# Diamine N-acetyltransferase (RHTO_01114) in Rhodotorula toruloides [M7WVM1]

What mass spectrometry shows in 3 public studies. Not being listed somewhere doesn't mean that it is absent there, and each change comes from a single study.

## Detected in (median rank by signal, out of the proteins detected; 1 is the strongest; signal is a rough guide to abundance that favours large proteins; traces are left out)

- cultured cells | rank 950 of 2800 (3 studies, 460 to 1100)

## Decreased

- 120 h stationary phase vs 48 h exponential phase, in Rhodotorula toruloides cells grown on xylose in batch bioreactors: 2.1× (n=3)
- 168 h late stationary phase vs 48 h exponential phase, in Rhodotorula toruloides cells grown on xylose in batch bioreactors: 2.9× (n=3)